**Methyl-CpG-binding domain-containing protein 10 (MBD10), Arabidopsis thaliana [Q9XI36]**

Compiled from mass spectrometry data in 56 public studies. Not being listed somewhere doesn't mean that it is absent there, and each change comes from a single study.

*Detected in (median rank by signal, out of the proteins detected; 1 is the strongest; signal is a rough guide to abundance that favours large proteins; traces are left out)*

dry seed; no. 460 of 2800 (1 study)
leaf epidermis (Arabidopsis thaliana with Fusarium graminearum); no. 550 of 3600 (1 study)
cultured cells; no. 570 of 3500 (3 studies, 570 to 650)
leaf epidermis; no. 590 of 3700 (1 study)
seed; no. 520 of 1400 (3 studies, 310 to 1900)
whole plant; no. 990 of 4800 (4 studies, 470 to 2100)
shoot; no. 1300 of 5200 (4 studies, 760 to 3100)
rosette; no. 920 of 2500 (3 studies, 280 to 3400)
cell suspension culture; no. 1300 of 4800 (1 study)
embryo; no. 820 of 1900 (1 study)
seedling; no. 1200 of 4000 (17 studies, middle half 1000 to 1800)
leaf; no. 1100 of 2700 (12 studies, middle half 870 to 1300)
root; no. 1700 of 5500 (4 studies, 310 to 3500)

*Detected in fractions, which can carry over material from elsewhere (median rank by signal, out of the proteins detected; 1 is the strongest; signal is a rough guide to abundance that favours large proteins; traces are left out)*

germinating seed, heat-stable proteome; no. 49 of 490 (1 study)
seed, heat-stable proteome; no. 55 of 250 (1 study)
seedling, heat-stable proteome; no. 91 of 650 (1 study)
seed, monosomes; no. 420 of 6300 (1 study)
seed, polysomes; no. 600 of 5300 (1 study)

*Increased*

combined high light and chilling stress (72 h) vs control conditions, in Col-0, in rosette leaves of Arabidopsis thaliana Col-0 plants: quantified only in Col-0 stress (n=3)
pNHP2 line vs wild type, in leaves of 28-day-old Arabidopsis thaliana plants: 1.7x (n=3)
Cvi-0 vs Col-0, imbibed seeds, monosomal fraction, in seeds of Arabidopsis thaliana accession Cvi-0 vs seeds of Arabidopsis thaliana accession Col-0: 3.6x (n=3)
Cvi-0 vs Col-0, imbibed seeds, polysomal fraction, in seeds of Arabidopsis thaliana accession Cvi-0 vs seeds of Arabidopsis thaliana accession Col-0: 3.9x (n=3)
24 h white light vs 0 h (etiolated), in whole seedlings of Arabidopsis thaliana Col-0 grown 3 days in the dark: 1.6x (n=3)
72 h white light vs 0 h (etiolated), in whole seedlings of Arabidopsis thaliana Col-0 grown 3 days in the dark: 1.7x (n=3)
96 h white light vs 0 h (etiolated), in whole seedlings of Arabidopsis thaliana Col-0 grown 3 days in the dark: 1.9x (n=3)
carbon starvation vs control with carbon, in Arabidopsis thaliana Col-0 plants: 2.5x (n=4)
carbon starvation vs control with carbon, in atg8 nine-gene mutant, in Arabidopsis thaliana plants: 1.8x (n=4)

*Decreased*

8 h high light vs normal light, in leaves of 5-week-old Arabidopsis thaliana Col-0 plants: 2.1x (n=4)
imbibed (48 h) vs freshly harvested seeds, polysomal fraction, in seeds of Arabidopsis thaliana accession Col-0: 4.5x (n=3)
var1-1 mutant vs wild type, under cold stress at 12 °C, in whole Arabidopsis thaliana plants: 1.9x (n=3)

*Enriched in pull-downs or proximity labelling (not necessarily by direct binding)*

CRWN3-TurboID pull-down vs wild-type control, in streptavidin pull-downs from one-week-old Arabidopsis thaliana seedlings: quantified only in CRWN3 bait (n=3)
histone H2B-TurboID pull-down vs nuclear TurboID-YFP control, in biotin-labelled streptavidin pull-downs from transgenic Arabidopsis thaliana seedlings expressing nuclear TurboID-YFP: 7.3x (n=3)

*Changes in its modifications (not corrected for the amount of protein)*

K334 ubiquitination (K-ε-GG) (Q9XI36): dexamethasone (10 µM, 6 h, VND7 induction) vs mock, in VND7-VP16-GR line, in 10-day-old Arabidopsis thaliana seedlings: quantified only in VND7 mock (n=4)